Homo sapiens CNPY4 – Protein canopy homolog 4 (entries 1 to 217 of 434)

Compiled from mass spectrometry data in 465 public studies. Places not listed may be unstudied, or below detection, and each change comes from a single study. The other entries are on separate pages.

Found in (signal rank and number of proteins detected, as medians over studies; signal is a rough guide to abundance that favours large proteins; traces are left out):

- lung microvascular endothelial cells  #720 of 4600 (1 study)
- MFM223 and MDA-MB-231 cells  #1200 of 6900 (1 study)
- Tig120 fibroblasts  #880 of 3500 (1 study)
- articular cartilage  #440 of 630 (1 study)
- synovial fibroblasts  #1200 of 4100 (2 studies, 760 to 1700)
- articular chondrocytes  #1700 of 7200 (1 study)
- cultured adipocytes  #1500 of 6000 (1 study)
- LX-2 cells  #1800 of 7300 (2 studies, 1100 to 2400)
- cerebral organoids  #1600 of 6100 (7 studies, 1200 to 3400)
- internal thoracic artery endothelial cells  #1200 of 3000 (1 study)
- glioblastoma  #1900 of 8300 (2 studies, 1900 to 2000)
- SaOS-2 cells  #1800 of 7000 (1 study)
- myoblasts (Homo sapiens with Zika virus)  #1300 of 3300 (1 study)
- NCI-H1975 cells  #2000 of 7900 (1 study)
- foreskin fibroblasts  #1900 of 7200 (1 study)
- LGG275 astrocytoma cells  #1600 of 5300 (1 study)
- EBC-1 cells  #1600 of 5000 (2 studies, 1300 to 1800)
- iPSC-derived astrocytes  #1900 of 6800 (4 studies, 1300 to 4400)
- endothelial colony forming cells  #2100 of 8300 (1 study)
- lentoid bodies  #2100 of 8700 (1 study)
- adrenal gland  #1900 of 6300 (3 studies, 1900 to 2000)
- A375R cells  #1800 of 5600 (1 study)
- cardiac endothelial cells  #2200 of 8400 (1 study)
- dermal microvascular endothelial cells  #2000 of 6500 (1 study)
- SW480 cells  #2200 of 7900 (3 studies, 1400 to 2800)
- IMR-90 cells  #2200 of 7500 (1 study)
- telencephalic organoids  #1900 of 5900 (1 study)
- myotubes  #1500 of 3700 (2 studies, 1000 to 2000)
- NT2-D1 cells  #1800 of 4800 (1 study)
- fibroblasts  #2100 of 6800 (5 studies, 2000 to 4400)
- liver endothelial cells  #2400 of 8400 (1 study)
- cartilage chondrocytes  #1400 of 3100 (1 study)
- OV231 cells  #2200 of 7200 (1 study)
- bone marrow mesenchymal stromal cells  #1800 of 4800 (2 studies, 1500 to 2200)
- cancer cell lines  #2200 of 6900 (2 studies, 200 to 4200)
- astrocytes (Homo sapiens with Human immunodeficiency virus 1 with Severe acute respiratory syndrome coronavirus 2)  #2000 of 5600 (1 study)
- iPSC-derived midbrain dopaminergic neurons  #2200 of 6800 (2 studies, 1600 to 2700)
- differentiated neural progenitor cells  #2100 of 5900 (1 study)
- EA.hy926 cells  #2400 of 7900 (2 studies, 2100 to 2700)
- myoblasts  #1600 of 3400 (1 study)
- differentiated neurons  #1500 of 3200 (1 study)
- lung endothelial cells  #2500 of 8500 (1 study)
- iPSC-derived podocytes  #1600 of 3400 (1 study)
- dermal fibroblasts  #2000 of 5000 (9 studies, middle half 1600 to 2300)
- coronary artery endothelial cells  #1700 of 3900 (4 studies, 850 to 2400)
- neural progenitor cells  #2300 of 6500 (4 studies, 1300 to 3800)
- 1BR3-hTERT cells  #2400 of 7400 (1 study)
- blood outgrowth endothelial cells  #2600 of 8300 (1 study)
- astrocytes (Homo sapiens with Severe acute respiratory syndrome coronavirus 2)  #2100 of 5600 (1 study)
- kidney organoids  #1800 of 3800 (2 studies, 1600 to 1900)
- aortic endothelial cells  #2200 of 6100 (2 studies, 1900 to 2600)
- HFFF-TERT fibroblasts  #2400 of 6900 (2 studies, 2200 to 2700)
- dental pulp stem cells  #1900 of 4400 (1 study)
- QH cells  #1700 of 3500 (1 study)
- pluripotent stem cells  #2200 of 5600 (1 study)
- hepatic stellate cells  #2400 of 6400 (1 study)
- gingival fibroblasts (Homo sapiens with Human alphaherpesvirus 1)  #2200 of 5200 (1 study)
- skin fibroblasts  #2000 of 4500 (6 studies, 1200 to 2300)
- HFFF-TERT fibroblasts (Homo sapiens with Vaccinia virus)  #2500 of 6900 (2 studies, 2400 to 2700)
- Hs 578T cells  #2300 of 5800 (1 study)
- A-498 cells  #2600 of 7400 (1 study)
- melanoma tumor  #1600 of 2700 (1 study)
- NCH82 cells  #1600 of 2600 (1 study)
- MD55A3 cells  #2700 of 7700 (1 study)
- mammary xenograft tumor (Homo sapiens with Mus musculus)  #2800 of 8100 (1 study)
- endothelial cells  #1600 of 2700 (2 studies, 670 to 2500)
- iPSC-derived retinal pigment epithelium  #2700 of 7600 (1 study)
- SNU-387 cells  #2500 of 6300 (2 studies, 1900 to 3000)
- pluripotent stem cell-derived neurons  #2000 of 4100 (1 study)
- neural stem cells  #2900 of 8400 (2 studies, 2500 to 3200)
- temporal artery  #2000 of 4200 (1 study)
- BeWo b30 cells  #2000 of 4000 (1 study)
- placenta  #1600 of 2500 (1 study)
- pancreatic tumor  #2900 of 8200 (2 studies, 1900 to 3800)
- colorectal tumor  #2900 of 8000 (2 studies, 920 to 4800)
- HSMM-C3 cells  #2100 of 4100 (1 study)
- HFF-1 cells (Homo sapiens with Human betaherpesvirus 5)  #2300 of 5100 (1 study)
- double-positive cells  #2400 of 5800 (1 study)
- brain endothelial cells  #3000 of 8500 (1 study)
- blood platelets  #2100 of 4100 (1 study)
- brainstem organoids  #1800 of 3000 (1 study)
- stem cell-derived islets  #2200 of 4700 (1 study)
- MDA-MB-231 cells  #2600 of 6400 (5 studies, 1800 to 6400)
- iris  #1700 of 2800 (1 study)
- colon organoids  #2700 of 6800 (1 study)
- pericytes (Homo sapiens with Human immunodeficiency virus 1 with Severe acute respiratory syndrome coronavirus 2)  #2600 of 6500 (1 study)
- fibroblasts (Homo sapiens with Human betaherpesvirus 5)  #2700 of 6900 (1 study)
- kidney endothelial cells  #3000 of 8500 (1 study)
- leukemic stem/progenitor cells  #2900 of 7800 (1 study)
- cholangiocytes  #2800 of 7500 (1 study)
- pericytes (Homo sapiens with Severe acute respiratory syndrome coronavirus 2)  #2700 of 6500 (1 study)
- high-grade glioma  #1600 of 2300 (1 study)
- mobilized peripheral blood CD34+ cells  #3000 of 8300 (1 study)
- SK-MEL-147 cells  #3000 of 8000 (1 study)
- astrocytes  #2300 of 4800 (2 studies, 2100 to 2500)
- teratoma  #2000 of 3400 (1 study)
- blood  #2000 of 3400 (1 study)
- placental villi  #1900 of 3200 (1 study)
- retinal pigment epithelium  #2900 of 7100 (1 study)
- NCI-H2030 cells  #2700 of 6200 (1 study)
- AC16 cells (Homo sapiens with Severe acute respiratory syndrome coronavirus 2)  #2300 of 4400 (1 study)
- microglia  #2900 of 7200 (1 study)
- HUVEC  #2800 of 6500 (5 studies, 2300 to 4200)
- coronary artery smooth muscle cells  #2000 of 3400 (1 study)
- Merkel cell carcinoma xenograft tumor (Homo sapiens with Mus musculus)  #3600 of 11000 (1 study)
- LM2 cells  #3000 of 7400 (1 study)
- brain microvascular endothelial cells  #2400 of 4900 (5 studies, 2100 to 2600)
- Hep3B2.1-7 cells  #2900 of 6600 (1 study)
- brown adipocytes  #2000 of 3100 (1 study)
- brain  #2800 of 6300 (1 study)
- PEO1 cells  #2800 of 6300 (1 study)
- bile duct  #2400 of 4600 (1 study)
- occipital artery  #2300 of 4200 (1 study)
- granulosa cells  #2400 of 4600 (3 studies, 1500 to 2800)
- Huh-7 Lunet cells  #1900 of 2700 (1 study)
- pericytes  #2900 of 6500 (1 study)
- cancer-associated fibroblasts  #3000 of 6700 (2 studies, 2400 to 3500)
- dermal lymphatic endothelial cells  #2500 of 4600 (1 study)
- peripheral blood mononuclear cells  #2900 of 6300 (3 studies, 2800 to 4200)
- Huh7 cells (Homo sapiens with Severe acute respiratory syndrome coronavirus 2)  #3200 of 7600 (1 study)
- melanoma  #3200 of 7400 (2 studies, 1400 to 4900)
- mitral valve  #2000 of 3000 (1 study)
- placental villi (Homo sapiens with Zika virus)  #2100 of 3200 (1 study)
- RH36 cells  #2400 of 4300 (1 study)
- iPSC-derived astrocytes (Homo sapiens with JC polyomavirus)  #3200 of 7600 (1 study)
- bone marrow plasma cells  #2400 of 3900 (1 study)
- HMC3 cells  #3400 of 8100 (2 studies, 2400 to 4400)
- A2780 cells  #3200 of 7300 (3 studies, 860 to 4600)
- HFF-1 cells  #3200 of 7200 (2 studies, 2800 to 3600)
- thoracic aorta  #3100 of 6800 (1 study)
- 1321N1 cells  #4000 of 11000 (1 study)
- neurons  #2900 of 5800 (1 study)
- pancreatic stroma  #2800 of 5300 (1 study)
- MCF7 cells  #3400 of 7900 (8 studies, middle half 3100 to 5300)
- ARPE-19 cells  #3200 of 6600 (2 studies, 3000 to 3300)
- AC16 cells  #3100 of 6500 (2 studies, 3000 to 3300)
- DKFZ-BT66 cells  #3000 of 5700 (1 study)
- neutrophils  #2400 of 3800 (2 studies, 1400 to 3400)
- DKFZ-BT40 cells  #3000 of 5600 (1 study)
- glioma stem cells  #3600 of 8500 (2 studies, 2800 to 4500)
- RD cells  #3500 of 7700 (2 studies, 3200 to 3700)
- BT40 cells  #2700 of 4600 (1 study)
- lung tumor  #3000 of 5800 (2 studies, 2900 to 3200)
- HFFF-TERT fibroblasts (Homo sapiens with Human betaherpesvirus 5)  #3300 of 7000 (2 studies, 2900 to 3800)
- synovial membrane  #3300 of 7000 (1 study)
- skeletal muscle myotubes  #2400 of 3600 (1 study)
- N/TERT-1 keratinocytes  #3300 of 6900 (1 study)
- CD8+ CAR-T cells  #3200 of 6400 (1 study)
- U2OS cells  #3300 of 6700 (11 studies, middle half 3000 to 3800)
- SK-MEL-28 cells  #4200 of 11000 (1 study)
- ERα-CALUX cells  #2800 of 4700 (1 study)
- SK-N-SH cells (Homo sapiens with Severe acute respiratory syndrome coronavirus 2)  #2800 of 4600 (1 study)
- hESC-derived organoids  #3500 of 7200 (1 study)
- diffuse intrinsic pontine glioma cells  #2500 of 3800 (1 study)
- PC-3 cells  #3600 of 7500 (4 studies, 2500 to 3800)
- meibomian gland carcinoma cells  #2500 of 3800 (1 study)
- iPSC-derived endothelial cells  #3400 of 6700 (1 study)
- colon  #2800 of 4500 (2 studies, 2700 to 2900)
- RC-K8 cells  #3700 of 7800 (1 study)
- mesenchymal stem cells  #3500 of 6800 (3 studies, 1700 to 3700)
- stem cell-derived cerebral organoids  #3100 of 5600 (1 study)
- valve interstitial cells  #3700 of 7600 (1 study)
- KYSE-270 cells  #3800 of 8300 (1 study)
- skin  #2600 of 3700 (3 studies, 1100 to 3700)
- BJ-5ta cells  #3400 of 6400 (1 study)
- embryonic stem cells  #4000 of 9000 (3 studies, 2200 to 5600)
- 293T cells  #3700 of 7600 (1 study)
- stem cell-derived cardiomyocyte aggregates  #2700 of 4000 (1 study)
- liver sinusoidal endothelial cells  #3500 of 6800 (1 study)
- patient-derived glioblastoma cells  #2700 of 4100 (1 study)
- 293T cells (Homo sapiens with Severe acute respiratory syndrome coronavirus 2)  #3700 of 7600 (1 study)
- SW1990 cells  #3600 of 7000 (1 study)
- lung  #4000 of 8800 (3 studies, 3500 to 4500)
- GSC456 glioblastoma stem cells  #3600 of 7000 (1 study)
- cortical organoids  #3000 of 4900 (3 studies, 1800 to 3500)
- BT-549 cells  #3700 of 7500 (1 study)
- breast tumor  #3300 of 5800 (2 studies, 2900 to 3700)
- SH-SY5Y cells  #3800 of 7500 (8 studies, middle half 3500 to 4200)
- SK-MEL-2 cells  #3500 of 6600 (1 study)
- iPSC-derived myoblasts  #3300 of 5700 (1 study)
- A375 cells  #3400 of 6100 (9 studies, middle half 2200 to 4100)
- SNU-423 cells  #3500 of 6600 (1 study)
- Huh7 cells  #3900 of 7900 (6 studies, 2900 to 5700)
- H4 cells  #3200 of 5100 (1 study)
- HFFF2 cells  #3600 of 6700 (1 study)
- choroid plexus organoids  #3500 of 6300 (1 study)
- TT cells  #4000 of 8100 (1 study)
- U-87 MG cells  #4000 of 7900 (2 studies, 3900 to 4100)
- Jurkat cells  #3800 of 7100 (2 studies, 2900 to 4700)
- monocyte-derived macrophages  #3400 of 5700 (3 studies, 2400 to 3400)
- induced neurons  #3900 of 7600 (1 study)
- metastatic pancreatic ductal adenocarcinoma tumor  #3700 of 7000 (1 study)
- HFFF-TERT fibroblasts (Homo sapiens with human cytomegalovirus)  #3800 of 7300 (1 study)
- iPSC-derived neural cells  #4100 of 8300 (1 study)
- testis  #3400 of 5700 (1 study)
- oral squamous cell carcinoma  #3000 of 4600 (1 study)
- memory T cells  #3300 of 5500 (1 study)
- OV81.2 cells  #3800 of 7200 (1 study)
- GAMG cells  #3800 of 7000 (2 studies, 3000 to 4600)
- AML cells  #3500 of 5800 (2 studies, 3300 to 3700)
- HEK293T cells  #3900 of 7200 (12 studies, middle half 2700 to 4900)
- iPSC-derived microglia  #3800 of 6700 (2 studies, 3500 to 4000)
- iPSC-derived neuronal cells  #4000 of 7600 (1 study)
- T24 cells  #4000 of 7700 (2 studies, 3800 to 4200)
- myocardium  #3600 of 6000 (1 study)
- vertebra  #3500 of 5700 (1 study)
- iPSC-derived macrophages  #4400 of 9100 (1 study)
- CD4+ T cells  #4100 of 7700 (2 studies, 3600 to 4600)
- renal proximal tubular epithelial cells (Homo sapiens with BK polyomavirus)  #4100 of 7500 (1 study)
- medulloblastoma  #4100 of 7700 (2 studies, 3700 to 4500)
- breast  #4000 of 7300 (1 study)
- umbilical vein endothelial cells  #3600 of 5900 (3 studies, 1900 to 4500)
- HepG2 cells  #4200 of 8000 (8 studies, middle half 3500 to 4600)
- Ramos cells  #3900 of 6700 (2 studies, 3700 to 4100)
- kidney tubular epithelial cells  #4500 of 9200 (1 study)
- NCI-H929 cells  #4400 of 8500 (1 study)
- renal proximal tubular epithelial cells  #4100 of 7500 (1 study)